**Zeta-carotene desaturase (Os07g0204900), Oryza sativa**

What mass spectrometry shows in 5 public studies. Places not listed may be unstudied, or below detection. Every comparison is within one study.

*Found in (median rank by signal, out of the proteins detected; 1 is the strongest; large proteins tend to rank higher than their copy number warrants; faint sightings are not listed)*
  seedling: #1100 of 4200 (1 study)
  leaf: #1600 of 7500 (3 studies, 540 to 1700)
  shoot: #1200 of 4300 (1 study)
  shoot (Oryza sativa with Rhizoctonia solani): #1500 of 4300 (1 study)
  seed: #2100 of 6000 (1 study)